NCU05535 – NAD(P)-binding protein, Neurospora crassa

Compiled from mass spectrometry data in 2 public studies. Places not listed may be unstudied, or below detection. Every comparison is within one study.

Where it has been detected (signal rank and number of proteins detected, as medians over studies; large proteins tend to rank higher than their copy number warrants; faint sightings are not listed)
conidia | #1100 of 3600 (1 study)
mycelium | #1300 of 3600 (1 study)
cultured cells | #2100 of 3600 (1 study)